Small molecules in whole blood from healthy humans (positive-ion LC-MS)

Whole blood from healthy volunteers was extracted with cold organic solvent, dried and redissolved in dilute formic acid. It was then analysed by reversed-phase LC-MS in positive ion mode, which favours amino acids, acylcarnitines, amines and nucleobases. The donors served as controls in a study of maple syrup urine disease.

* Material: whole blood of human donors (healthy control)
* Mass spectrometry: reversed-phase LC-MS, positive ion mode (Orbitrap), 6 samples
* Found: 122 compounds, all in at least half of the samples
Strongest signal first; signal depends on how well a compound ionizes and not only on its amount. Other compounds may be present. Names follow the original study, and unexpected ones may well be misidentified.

| rank | molecule |
| --- | --- |
| 1 | Phenylalanine |
| 2 | Glutathione |
| 3 | Valine |
| 4 | Leucine |
| 5 | Creatine |
| 6 | Tyrosine |
| 7 | Proline |
| 8 | CAR 2:0 |
| 9 | Tryptophan |
| 10 | Glutathione disulfide |
| 11 | Isoleucine or Leucine or Isoleucine |
| 12 | Nicotinamide |
| 13 | Carnitine |
| 14 | Choline |
| 15 | Hypoxanthine |
| 16 | AMP |
| 17 | CAR 3:0 |
| 18 | Methionine |
| 19 | Acetylcholine |
| 20 | CAR 18:1 |
| 21 | Spermine |
| 22 | CAR 4:0;DC |
| 23 | CAR 16:0 |
| 24 | Glutamic acid |
| 25 | CAR 18:0 |
| 26 | Spermidine |
| 27 | Glutamine |
| 28 | Creatinine |
| 29 | CAR 5:0;OH |
| 30 | 5-Hydroxyisouric acid |
| 31 | CAR 4:0 |
| 32 | CMP-N-acetylneuraminic acid |
| 33 | N-Methylethanolamine phosphate |
| 34 | Citrulline |
| 35 | ADP-ribose |
| 36 | CAR 4:0;OH |
| 37 | Threonine |
| 38 | Kynurenine |
| 39 | Lysine |
| 40 | CAR 8:1 |
| 41 | Histidine |
| 42 | Taurine |
| 43 | 5,6-Dihydrothymine |
| 44 | CAR 8:0 |
| 45 | CAR 18:2;OH |
| 46 | CAR 14:0 |
| 47 | Dimethylglycine |
| 48 | S-Lactoylglutathione |
| 49 | Guanine |
| 50 | CAR 10:1 |
| 51 | Cysteinylglycine |
| 52 | Aspartic acid |
| 53 | CAR 16:1 |
| 54 | Carnosine |
| 55 | gamma-Glutamyl-gamma-aminobutyric acid |
| 56 | Glucosamine |
| 57 | Asparagine |
| 58 | Serine |
| 59 | Anthranilic acid |
| 60 | CAR 12:0 |
| 61 | GMP |
| 62 | Methionine sulfoxide |
| 63 | Phosphoserine |
| 64 | Arginine |
| 65 | Inosine |
| 66 | Pantothenic acid |
| 67 | dTMP |
| 68 | 2-Methylcitric acid |
| 69 | 4-Acetamidobutanoic acid |
| 70 | CAR 20:4 |
| 71 | CAR 12:1 |
| 72 | gamma-Glutamylalanine |
| 73 | Sphingosine |
| 74 | Ornithine |
| 75 | CAR 14:1 |
| 76 | Pantetheine |
| 77 | Phosphocreatine |
| 78 | gamma-Oxalocrotonic acid |
| 79 | Cytosine |
| 80 | CAR 6:0;DC |
| 81 | CAR 5:1 |
| 82 | S-Adenosylhomocysteine |
| 83 | Epinephrine |
| 84 | Dehydroascorbic acid |
| 85 | Xanthine |
| 86 | Uracil |
| 87 | dCMP |
| 88 | Allantoin |
| 89 | CDP-choline |
| 90 | 8-Methoxykynurenic acid |
| 91 | gamma-Glutamylglutamine |
| 92 | 5,10-Methenyltetrahydrofolic acid |
| 93 | Glucosamine 1-phosphate |
| 94 | Adenine |
| 95 | S-Glutathionylcysteine |
| 96 | Dihydrofolic acid |
| 97 | Sphinganine 1-phosphate |
| 98 | 5,6-Dihydrouracil |
| 99 | N-Acetylcitrulline |
| 100 | Adenosine |
| 101 | gamma-Glutamylcysteine |
| 102 | Allantoic acid |
| 103 | Homocysteine |
| 104 | Bis-gamma-glutamylcystine |
| 105 | cAMP |
| 106 | Cysteine |
| 107 | S-Adenosylmethionine |
| 108 | CAR 20:0 |
| 109 | Adenylosuccinic acid |
| 110 | NAD+ |
| 111 | Indole-3-acetaldehyde |
| 112 | 6-Hydroxykynurenic acid |
| 113 | Folic acid |
| 114 | UMP |
| 115 | Biliverdin |
| 116 | CMP |
| 117 | Argininosuccinic acid |
| 118 | Cysteic acid |
| 119 | Picolinic acid |
| 120 | Ascorbic acid |
| 121 | Guanosine |
| 122 | gamma-Glutamyltaurine |

Aromatic and branched-chain amino acids rank near the top alongside glutathione, which is abundant in red blood cells, and its disulfide, which may partly form during sample handling. Many acylcarnitines of different chain lengths are detected, with acetylcarnitine the most prominent.